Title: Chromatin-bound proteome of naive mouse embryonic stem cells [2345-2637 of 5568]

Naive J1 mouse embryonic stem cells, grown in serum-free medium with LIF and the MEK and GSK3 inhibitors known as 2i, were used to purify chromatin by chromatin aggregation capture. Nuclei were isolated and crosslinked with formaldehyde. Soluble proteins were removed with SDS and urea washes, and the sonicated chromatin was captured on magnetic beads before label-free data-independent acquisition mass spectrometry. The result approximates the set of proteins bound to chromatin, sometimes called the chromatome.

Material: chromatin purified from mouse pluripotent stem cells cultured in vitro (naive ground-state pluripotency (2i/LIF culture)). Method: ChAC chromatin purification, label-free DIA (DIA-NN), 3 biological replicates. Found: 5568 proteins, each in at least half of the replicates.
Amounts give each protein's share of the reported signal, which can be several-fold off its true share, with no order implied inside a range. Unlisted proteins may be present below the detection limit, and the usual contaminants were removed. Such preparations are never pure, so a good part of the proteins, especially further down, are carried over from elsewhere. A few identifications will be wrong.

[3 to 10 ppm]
gene	accession	description	usual_location
A430005L14Rik	E9PUH0	RIKEN cDNA A430005L14 gene	
Abraxas1	Q8BPZ8	BRCA1-A complex subunit Abraxas 1	nucleus
Acaa1a	Q921H8	3-ketoacyl-CoA thiolase A, peroxisomal	peroxisome
Acsl4	Q9QUJ7	Long-chain-fatty-acid--CoA ligase 4	mitochondrion and peroxisome
Aebp2	Q9Z248	Zinc finger protein AEBP2	nucleus
Afg3l1	Q920A7	Mitochondrial inner membrane m-AAA protease component AFG3L1	mitochondrion
Ak1	Q9R0Y5	Adenylate kinase isoenzyme 1	cytoplasm
Aldh3a2	P47740	Aldehyde dehydrogenase family 3 member A2	membrane and microsome membrane
Anapc7	Q9WVM3	Anaphase-promoting complex subunit 7	cytoplasm and cytoskeleton
Anxa6	P14824	Annexin A6	cytoplasm and melanosome
Ap1g1	P22892	AP-1 complex subunit gamma-1	Golgi and cytoplasmic vesicle
Arf1	P84078	ADP-ribosylation factor 1	Golgi and synapse
Arl6ip5	Q8R5J9	PRA1 family protein 3	endoplasmic reticulum and cell membrane
Armc10	Q9D0L7	Armadillo repeat-containing protein 10	endoplasmic reticulum and mitochondrion
Aspm	Q8CJ27	Abnormal spindle-like microcephaly-associated protein homolog	cytoplasm and cytoskeleton
Atad1	Q9D5T0	Outer mitochondrial transmembrane helix translocase	mitochondrion and peroxisome
Atp5pf	P97450	ATP synthase peripheral stalk subunit F6, mitochondrial	mitochondrion
Atp6v1a	P50516	V-type proton ATPase catalytic subunit A	cytoplasm and cytosol
Bcam	Q9R069	Basal cell adhesion molecule	cell membrane
Bcat1	P24288	Branched-chain-amino-acid aminotransferase, cytosolic	cytoplasm
Bccip	Q9CWI3	BRCA2 and CDKN1A-interacting protein	nucleus and cytoplasm
Btaf1	E9QAE3	B-TFIID TATA-box-binding protein-associated factor 1	
Cacybp	Q9CXW3	Calcyclin-binding protein	nucleus and cytoplasm
Cc2d1b	Q8BRN9	Coiled-coil and C2 domain-containing protein 1B	nucleus
Cdc23	Q8BGZ4	Cell division cycle protein 23 homolog	
Cdc7	Q9Z0H0	Cell division cycle 7-related protein kinase	nucleus
Cdk5	P49615	Cyclin-dependent kinase 5	nucleus and cytoplasm
Cenpk	Q9ESN5	Centromere protein K	nucleus and chromosome
Cep162	Q6ZQ06	Centrosomal protein of 162 kDa	cytoplasm and cytoskeleton
Cep170b	Q80U49	Centrosomal protein of 170 kDa protein B	cytoplasm and cytoskeleton
Cep350	E9Q309	Centrosome-associated protein 350	cytoplasm and cytoskeleton
Cep83	Q9D5R3	Centrosomal protein of 83 kDa	cytoplasm and cytoskeleton
Cep97	Q9CZ62	Centrosomal protein of 97 kDa	cytoplasm and cytoskeleton
Cgnl1	Q6AW69	Cingulin-like protein 1	cell junction and tight junction
Chmp1a	Q921W0	Charged multivesicular body protein 1a	cytoplasm and endosome membrane
Cisd1	Q91WS0	CDGSH iron-sulfur domain-containing protein 1	mitochondrion
Ciz1	A2AN61	CDKN1A-interacting zinc finger protein 1	
Ckap2l	Q7TS74	Cytoskeleton-associated protein 2-like	cytoplasm and cytoskeleton
Clp1	Q99LI9	Polyribonucleotide 5'-hydroxyl-kinase Clp1	nucleus
Clpb	Q60649	Mitochondrial disaggregase	mitochondrion
Clpp	O88696	ATP-dependent Clp protease proteolytic subunit, mitochondrial	mitochondrion
Cnot9	Q9JKY0	CCR4-NOT transcription complex subunit 9	nucleus and cytoplasm
Coa3	Q9D2R6	Cytochrome c oxidase assembly factor 3 homolog, mitochondrial	mitochondrion
Copg2	Q9QXK3	Coatomer subunit gamma-2	cytoplasm and cytosol
Cops3	O88543	COP9 signalosome complex subunit 3	cytoplasm and nucleus
Cox5a	P12787	Cytochrome c oxidase subunit 5A, mitochondrial	mitochondrion
Cox6b1	P56391	Cytochrome c oxidase subunit 6B1	mitochondrion
Ctc1	Q5SUQ9	CST complex subunit CTC1	nucleus and chromosome
Cttn	Q60598	Src substrate cortactin	cytoplasm and cytoskeleton
Cwc27	Q3TKY6	Spliceosome-associated protein CWC27 homolog	nucleus
Cwf19l1	Q8CI33	CWF19-like protein 1	
Cyb5a	P56395	Cytochrome b5	endoplasmic reticulum and microsome membrane
Daxx	O35613	Death domain-associated protein 6	cytoplasm and nucleus
Ddx55	Q6ZPL9	ATP-dependent RNA helicase DDX55	nucleus and nucleoplasm
Dhcr24	Q8VCH6	Delta(24)-sterol reductase	endoplasmic reticulum and Golgi
Dhrs1	Q99L04	Dehydrogenase/reductase SDR family member 1	endoplasmic reticulum
Dipk2a	Q3USZ8	Divergent protein kinase domain 2A	Golgi and cytoplasmic vesicle
Dnm3	Q8BZ98	Dynamin-3	cytoplasm and cytoskeleton
Ect2	Q07139	Protein ECT2	nucleus and cytoplasm
Eif2d	Q61211	Eukaryotic translation initiation factor 2D	cytoplasm
Eif4e	P63073	Eukaryotic translation initiation factor 4E	cytoplasm and p-body
Eif5	P59325	Eukaryotic translation initiation factor 5	cytoplasm
Eipr1	Q8K0G5	EARP and GARP complex-interacting protein 1	Golgi
Elmo1	Q8BPU7	Engulfment and cell motility protein 1	cytoplasm and cell membrane
Eloa	Q8CB77	Elongin-A	nucleus
Ephb2	P54763	Ephrin type-B receptor 2	cell membrane and cell projection
Epop	Q7TNS8	Elongin BC and Polycomb repressive complex 2-associated protein	nucleus and chromosome
Ergic1	Q9DC16	Endoplasmic reticulum-Golgi intermediate compartment protein 1	endoplasmic reticulum and Golgi
Exoc1	Q8R3S6	Exocyst complex component 1	midbody and midbody ring
Fam193b	Q3U2K0	Protein FAM193B	cytoplasm and nucleus
Fam32a	Q9CR80	Protein FAM32A	nucleus
Fbrs	Q8R089	Probable fibrosin-1	
Fbrsl1	A0A571BFB2	Fibrosin-like 1	
Flii	Q9JJ28	Protein flightless-1 homolog	nucleus and cytoplasm
Gatad1	Q920S3	GATA zinc finger domain-containing protein 1	nucleus
Gjc1	P28229	Gap junction gamma-1 protein	cell membrane and cell junction
Glipr2	Q9CYL5	Golgi-associated plant pathogenesis-related protein 1	Golgi
Gls	D3Z7P3	Glutaminase kidney isoform, mitochondrial	mitochondrion and cytoplasm
Gmppa	Q922H4	Mannose-1-phosphate guanylyltransferase regulatory subunit alpha	cytoplasm
Gnb2	P62880	Guanine nucleotide-binding protein G(I)/G(S)/G(T) subunit beta-2	cytoplasm and perinuclear region
Gosr1	O88630	Golgi SNAP receptor complex member 1	Golgi
Gpc4	P51655	Glypican-4	cell membrane and secreted
Gprasp1	Q5U4C1	G-protein coupled receptor-associated sorting protein 1	cytoplasm
Grb7	Q03160	Growth factor receptor-bound protein 7	cytoplasm and cell projection
Haus8	Q99L00	HAUS augmin-like complex subunit 8	cytoplasm and cytoskeleton
Hck	P08103	Tyrosine-protein kinase HCK	cytoplasmic vesicle and secretory vesicle
Heatr3	Q8BQM4	HEAT repeat-containing protein 3	
Hint1	P70349	Adenosine 5'-monophosphoramidase HINT1	cytoplasm and nucleus
Hirip3	Q8BLH7	HIRA-interacting protein 3	nucleus
Hkdc1	Q91W97	Hexokinase HKDC1	cytoplasm and mitochondrion
Hs2st1	Q8R3H7	Heparan sulfate 2-O-sulfotransferase 1	Golgi
Hspa1b	P17879	Heat shock 70 kDa protein 1B	cytoplasm and cytoskeleton
Hspg2	Q05793	Basement membrane-specific heparan sulfate proteoglycan core protein	secreted and extracellular space
Iars2	Q8BIJ6	Isoleucine--tRNA ligase, mitochondrial	mitochondrion
Idi1	P58044	Isopentenyl-diphosphate Delta-isomerase 1	peroxisome
Ift88	Q61371	Intraflagellar transport protein 88 homolog	cytoplasm and cytoskeleton
Ino80b	Q99PT3	INO80 complex subunit B	nucleus and nucleolus
Ipo7	Q9EPL8	Importin-7	cytoplasm and nucleus
Iqcb1	Q8BP00	IQ calmodulin-binding motif-containing protein 1	cytoplasm and cytoskeleton
Iqgap2	Q3UQ44	Ras GTPase-activating-like protein IQGAP2	
Ist1	Q9CX00	IST1 homolog	cytoplasmic vesicle and cytoplasm
Kank1	E9Q238	KN motif and ankyrin repeat domains 1	cytoplasm and cell cortex
Kansl1	Q80TG1	KAT8 regulatory NSL complex subunit 1	nucleus and chromosome
Kat6a	Q8BZ21	Histone acetyltransferase KAT6A	nucleus and nucleolus
Kat8	Q9D1P2	Histone acetyltransferase KAT8	nucleus and chromosome
Kif7	B7ZNG0	Kinesin-like protein KIF7	cell projection and cilium
Klf3	Q60980	Krueppel-like factor 3	nucleus
Klhl7	Q8BUL5	Kelch-like protein 7	nucleus and cytoplasm
Lama5	Q61001	Laminin subunit alpha-5	secreted and extracellular space
Lamb2	Q61292	Laminin subunit beta-2	secreted and extracellular space
Ldb1	P70662	LIM domain-binding protein 1	nucleus
Lsm14a	Q8K2F8	Protein LSM14 homolog A	cytoplasm and p-body
Maco1	Q7TQE6	Macoilin	rough endoplasmic reticulum membrane and nucleus
Map2k6	P70236	Dual specificity mitogen-activated protein kinase kinase 6	nucleus and cytoplasm
Map7	O88735	Ensconsin	cytoplasm and perinuclear region
Mbd1	Q9Z2E2	Methyl-CpG-binding domain protein 1	nucleus and chromosome
Med16	Q6PGF3	Mediator of RNA polymerase II transcription subunit 16	nucleus
Med19	Q8C1S0	Mediator of RNA polymerase II transcription subunit 19	nucleus
Mest	Q07646	Mesoderm-specific transcript protein	endoplasmic reticulum
Mettl16	Q9CQG2	RNA N(6)-adenosine-methyltransferase METTL16	nucleus and cytoplasm
Mex3a	G3UYU0	Mex3 RNA-binding family member A	
Mfsd10	Q9D2V8	Major facilitator superfamily domain-containing protein 10	nucleus and cell membrane
Mis18a	Q9CZJ6	Protein Mis18-alpha	nucleus and chromosome
Mlh1	Q9JK91	DNA mismatch repair protein Mlh1	nucleus and chromosome
Mms22l	B1AUR6	Protein MMS22-like	nucleus and chromosome
Mob1b/Mob1a	Q8BPB0	MOB kinase activator 1B	cytoplasm and nucleus
Mre11	Q61216	Double-strand break repair protein MRE11	nucleus and chromosome
Mrpl50	Q8VDT9	Large ribosomal subunit protein mL50	mitochondrion
Mrps16	Q9CPX7	Small ribosomal subunit protein bS16m	mitochondrion
Mrps34	Q9JIK9	Small ribosomal subunit protein mS34	mitochondrion
Mrps5	Q99N87	Small ribosomal subunit protein uS5m	mitochondrion
Msi1	Q61474	RNA-binding protein Musashi homolog 1	cytoplasm and nucleus
Msn	P26041	Moesin	cell membrane and cytoplasm
Mtcl1	Q3UHU5	Microtubule cross-linking factor 1	lateral cell membrane and apical cell membrane
Mtor	Q9JLN9	Serine/threonine-protein kinase mTOR	lysosome and endoplasmic reticulum
Mybl2	P48972	Myb-related protein B	nucleus
Myo10	F8VQB6	Unconventional myosin-X	cytoplasm and cytosol
Myo5a	Q99104	Unconventional myosin-Va	
N4bp2l2	Q8JZS6	NEDD4-binding protein 2-like 2	
Nabp2	Q8R2Y9	SOSS complex subunit B1	nucleus
Naca	P70670	Nascent polypeptide-associated complex subunit alpha, muscle-specific form	cytoplasm and nucleus
Nampt	Q99KQ4	Nicotinamide phosphoribosyltransferase	nucleus and cytoplasm
Nap1l4	Q78ZA7	Nucleosome assembly protein 1-like 4	nucleus and cytoplasm
Ndufs1	Q91VD9	NADH-ubiquinone oxidoreductase 75 kDa subunit, mitochondrial	mitochondrion
Nedd1	P33215	Protein NEDD1	cytoplasm and cytoskeleton
Nelfcd	Q922L6	Negative elongation factor D	nucleus
Nemf	Q8CCP0	Ribosome quality control complex subunit NEMF	cytoplasm and cytosol
Nfatc2ip	O09130	NFATC2-interacting protein	nucleus and cytoplasm
Nfx1	B1AY10	Transcriptional repressor NF-X1	nucleus
Nid2	O88322	Nidogen-2	secreted and extracellular space
Nktr	P30415	NK-tumor recognition protein	cell membrane
Nme1	P15532	Nucleoside diphosphate kinase A	cytoplasm and nucleus
Nudt16l1	Q8VHN8	Tudor-interacting repair regulator protein	nucleus
Ogdhl	B2RXT3	Ogdhl protein	
Osbpl8	B9EJ86	Oxysterol-binding protein-related protein 8	endoplasmic reticulum and nucleus
Ostf1	Q62422	Osteoclast-stimulating factor 1	cytoplasm
Oxsr1	Q6P9R2	Serine/threonine-protein kinase OSR1	cytoplasm
P4hb	P09103	Protein disulfide-isomerase	endoplasmic reticulum and melanosome
Pak2	Q8CIN4	Serine/threonine-protein kinase PAK 2	cytoplasm and nucleus
Park7	Q99LX0	Parkinson disease protein 7 homolog	cell membrane and cytoplasm
Pcyt1a	P49586	Choline-phosphate cytidylyltransferase A	cytoplasm and cytosol
Pex1	Q5BL07	Peroxisomal ATPase PEX1	cytoplasm and cytosol
Pgap1	Q3UUQ7	GPI inositol-deacylase	endoplasmic reticulum
Pigt	Q8BXQ2	GPI-anchor transamidase component PIGT	endoplasmic reticulum
Pimreg	Q8BFY7	Protein PIMREG	nucleus and nucleolus
Pip4p1	Q3TWL2	Type 1 phosphatidylinositol 4,5-bisphosphate 4-phosphatase	late endosome membrane and lysosome
Plcg1	Q62077	1-phosphatidylinositol 4,5-bisphosphate phosphodiesterase gamma-1	cell projection and lamellipodium
Plekhg3	Q4VAC9	Pleckstrin homology domain-containing family G member 3	cytoplasm and cytoskeleton
Plin3	Q9DBG5	Perilipin-3	lipid droplet and endosome membrane
Poc1a	Q8JZX3	POC1 centriolar protein homolog A	cytoplasm and cytoskeleton
Pold3	Q9EQ28	DNA polymerase delta subunit 3	cytoplasm and nucleus
Polr2d	Q9D7M8	DNA-directed RNA polymerase II subunit RPB4	nucleus
Polr3b	P59470	DNA-directed RNA polymerase III subunit RPC2	nucleus and cytoplasm
Polr3e	Q9CZT4	DNA-directed RNA polymerase III subunit RPC5	nucleus
Pop5	Q9DB28	Ribonuclease P/MRP protein subunit POP5	nucleus and nucleolus
Pot1	Q91WC1	Protection of telomeres protein 1	nucleus and chromosome
Ppat	Q8CIH9	Amidophosphoribosyltransferase	
Ppfia1	B2RXQ2	Ppfia1 protein	
Ppic	P30412	Peptidyl-prolyl cis-trans isomerase C	cytoplasm
Ppip5k2	Q6ZQB6	Inositol hexakisphosphate and diphosphoinositol-pentakisphosphate kinase 2	cytoplasm and cytosol
Ppp2r1b	Q7TNP2	Serine/threonine-protein phosphatase 2A 65 kDa regulatory subunit A beta isoform	
Prdm1	Q60636	PR domain zinc finger protein 1	nucleus and cytoplasm
Prim1	P20664	DNA primase small subunit	
Prkcsh	O08795	Glucosidase 2 subunit beta	endoplasmic reticulum
Prps2	Q9CS42	Ribose-phosphate pyrophosphokinase 2	
Prr11	Q8BHE0	Proline-rich protein 11	cytoplasm
Psmc1	P62192	26S proteasome regulatory subunit 4	cytoplasm and nucleus
Psmf1	Q8BHL8	Proteasome inhibitor PI31 subunit	cytoplasm and endoplasmic reticulum
Ptcd3	Q14C51	Small ribosomal subunit protein mS39	mitochondrion
Ptgis	O35074	Prostacyclin synthase	endoplasmic reticulum
Ptk7	Q8BKG3	Inactive tyrosine-protein kinase 7	membrane and cell junction
Ptpn1	P35821	Tyrosine-protein phosphatase non-receptor type 1	endoplasmic reticulum
Ptpn2	Q06180	Tyrosine-protein phosphatase non-receptor type 2	endoplasmic reticulum and nucleus
Ptpn6	P29351	Tyrosine-protein phosphatase non-receptor type 6	cytoplasm and nucleus
Rab11b	P46638	Ras-related protein Rab-11B	recycling endosome membrane and cytoplasmic vesicle
Rab14	Q91V41	Ras-related protein Rab-14	recycling endosome and early endosome membrane
Rab5a	Q9CQD1	Ras-related protein Rab-5A	cell membrane and early endosome membrane
Rac1	P63001	Ras-related C3 botulinum toxin substrate 1	cell membrane and melanosome
Rbm33	Q9CXK9	RNA-binding protein 33	nucleus and cytoplasm
Rbmx	Q9WV02	RNA-binding motif protein, X chromosome	nucleus
Rlim	Q9WTV7	E3 ubiquitin-protein ligase RLIM	nucleus
Rnf169	E9Q7F2	E3 ubiquitin-protein ligase RNF169	chromosome and nucleus
Rpgr	Q9R0X5	X-linked retinitis pigmentosa GTPase regulator	Golgi and cytoplasm
Rsbn1	Q80T69	Lysine-specific demethylase 9	nucleus
Rsrc2	A2RTL5	Arginine/serine-rich coiled-coil protein 2	
Sall3	Q62255	Sal-like protein 3	nucleus
Scd1	P13516	Acyl-CoA desaturase 1	endoplasmic reticulum and microsome membrane
Selenoh	Q3UQA7	Selenoprotein H	
Sh3pxd2b	A2AAY5	SH3 and PX domain-containing protein 2B	cytoplasm and cell projection
Shmt1	P50431	Serine hydroxymethyltransferase, cytosolic	cytoplasm
Slc12a2	P55012	Solute carrier family 12 member 2	basolateral cell membrane
Slc29a1	Q9JIM1	Equilibrative nucleoside transporter 1	basolateral cell membrane and apical cell membrane
Slc7a1	Q09143	High affinity cationic amino acid transporter 1	cell membrane
Slc7a5	Q9Z127	Large neutral amino acids transporter small subunit 1	apical cell membrane and cell membrane
Slfn8	B1ARD8	Schlafen family member 8	cytoplasm
Smarca1	Q6PGB8	SWI/SNF-related matrix-associated actin-dependent regulator of chromatin subfamily A member 1	nucleus
Smg5	Q6ZPY2	Nonsense-mediated mRNA decay factor SMG5	cytoplasm and nucleus
Smg6	P61406	Telomerase-binding protein EST1A	nucleus and nucleolus
Smg7	Q5RJH6	Nonsense-mediated mRNA decay factor SMG7	cytoplasm and nucleus
Smn1	P97801	Survival motor neuron protein	nucleus and gem
Sp1	O89090	Transcription factor Sp1	nucleus and cytoplasm
Spdl1	Q923A2	Protein Spindly	cytoplasm and cytoskeleton
Srm	Q64674	Spermidine synthase	
Srp9	P49962	Signal recognition particle 9 kDa protein	cytoplasm
Srpk2	O54781	SRSF protein kinase 2	cytoplasm and nucleus
Stk38	Q91VJ4	Serine/threonine-protein kinase 38	nucleus and cytoplasm
Strn4	P58404	Striatin-4	cytoplasm and membrane
Stub1	Q9WUD1	E3 ubiquitin-protein ligase CHIP	cytoplasm and nucleus
Stx5	Q8K1E0	Syntaxin-5	endoplasmic reticulum and Golgi
Suclg2	Q9Z2I8	Succinate--CoA ligase [GDP-forming] subunit beta, mitochondrial	mitochondrion
Supt20h	Q7TT00	Transcription factor SPT20 homolog	
Supv3l1	Q80YD1	ATP-dependent RNA helicase SUPV3L1, mitochondrial	nucleus and mitochondrion
Surf4	Q64310	Surfeit locus protein 4	endoplasmic reticulum and Golgi
Svil	Q8K4L3	Supervillin	cell membrane and cytoplasm
Taf1b	P97358	TATA box-binding protein-associated factor RNA polymerase I subunit B	nucleus and nucleolus
Taok1	Q5F2E8	Serine/threonine-protein kinase TAO1	cytoplasm
Tbk1	Q9WUN2	Serine/threonine-protein kinase TBK1	cytoplasm
Tbrg4	Q91YM4	FAST kinase domain-containing protein 4	mitochondrion
Tcea1	P10711	Transcription elongation factor A protein 1	nucleus
Tent2	Q91YI6	Poly(A) RNA polymerase GLD2	cytoplasm and nucleus
Tex9	Q9D845	Testis-expressed protein 9	cytoplasm and cytoskeleton
Tfdp1	Q08639	Transcription factor Dp-1	nucleus and cytoplasm
Tgs1	Q923W1	Trimethylguanosine synthase	cytoplasm and nucleus
Tia1	P52912	Cytotoxic granule associated RNA binding protein TIA1	nucleus and cytoplasm
Timm13	P62075	Mitochondrial import inner membrane translocase subunit Tim13	mitochondrion
Timm44	O35857	Mitochondrial import inner membrane translocase subunit TIM44	mitochondrion
Tm9sf3	Q9ET30	Transmembrane 9 superfamily member 3	membrane
Tmem237	Q3V0J1	Transmembrane protein 237	membrane and cell projection
Tmf1	B9EKI3	TATA element modulatory factor	cytoplasm and nucleus
Tnks1bp1	P58871	182 kDa tankyrase-1-binding protein	nucleus and cytoplasm
Tpgs1	Q99MS8	Tubulin polyglutamylase complex subunit 1	cytoplasm and cytoskeleton
Tram1	Q91V04	Translocating chain-associated membrane protein 1	endoplasmic reticulum
Trim30b	Q8BY96	Tripartite motif-containing 30B	
Trim35	Q8C006	E3 ubiquitin-protein ligase TRIM35	cytoplasm and nucleus
Ttc14	Q9CSP9	Tetratricopeptide repeat protein 14	
Ttn	A2ASS6	Titin	cytoplasm and nucleus
Txlng	Q8BHN1	Gamma-taxilin	nucleus and cytoplasm
Txn	P10639	Thioredoxin	nucleus and cytoplasm
Txnrd1	Q9JMH6	Thioredoxin reductase 1, cytoplasmic	cytoplasm
Ube2k	P61087	Ubiquitin-conjugating enzyme E2 K	cytoplasm
Ube2v2	Q9D2M8	Ubiquitin-conjugating enzyme E2 variant 2	
Ubr5	Q80TP3	E3 ubiquitin-protein ligase UBR5	nucleus and cytoplasm
Ufm1	P61961	Ubiquitin-fold modifier 1	nucleus and cytoplasm
Upf2	A2AT37	Regulator of nonsense transcripts 2	cytoplasm and perinuclear region
Uqcrc1	Q9CZ13	Cytochrome b-c1 complex subunit 1, mitochondrial	mitochondrion
Uqcrfs1	Q9CR68	Cytochrome b-c1 complex subunit Rieske, mitochondrial	mitochondrion
Usp14	Q9JMA1	Ubiquitin carboxyl-terminal hydrolase 14	cytoplasm and cell membrane
Usp42	B2RQC2	Ubiquitin carboxyl-terminal hydrolase 42	
Usp54	Q8BL06	Ubiquitin carboxyl-terminal hydrolase 54	
Vps11	Q91W86	Vacuolar protein sorting-associated protein 11 homolog	late endosome membrane and lysosome
Vps26a	P40336	Vacuolar protein sorting-associated protein 26A	cytoplasm and endosome membrane
Vps33a	Q9D2N9	Vacuolar protein sorting-associated protein 33A	cytoplasmic vesicle and late endosome membrane
Vps51	Q3UVL4	Vacuolar protein sorting-associated protein 51 homolog	Golgi and recycling endosome
Washc2	Q6PGL7	WASH complex subunit 2	early endosome membrane and cell membrane
Wdr48	Q8BH57	WD repeat-containing protein 48	nucleus and cytoplasm
Wdr83	Q9DAJ4	WD repeat domain-containing protein 83	cytoplasm and lysosome
Wdr89	Q9D0R9	WD repeat-containing protein 89	
Wdr90	Q6ZPG2	WD repeat-containing protein 90	cytoplasm and cytoskeleton
Yars	A2A7S7	Tyrosine--tRNA ligase	
Zbtb2	Q3V3W4	Zinc finger and BTB domain-containing 2	
Zbtb21	E9Q3R9	Zinc finger and BTB domain-containing 21	
Zbtb44	Q8R0A2	Zinc finger and BTB domain-containing protein 44	nucleus
Zbtb7a	O88939	Zinc finger and BTB domain-containing protein 7A	nucleus
Zfhx3	Q61329	Zinc finger homeobox protein 3	nucleus and cytoplasm
Zfp444	Q3TDV8	Zinc finger protein 444	
Zfp980	A2A9J5	Zinc finger protein 980	
Zmat3	O54836	Zinc finger matrin-type protein 3	nucleus and nucleolus
Znf518a	B2RRF6	Zinc finger protein 518A	nucleus
Znf569	Q80W31	Zinc finger protein 569	nucleus
Zscan2	Q07230	Zinc finger and SCAN domain-containing protein 2	nucleus
Zscan21	Q07231	Zinc finger and SCAN domain-containing protein 21	nucleus
Zwilch	Q8R060	Protein zwilch homolog	chromosome and centromere
Zzz3	Q6KAQ7	ZZ-type zinc finger-containing protein 3	nucleus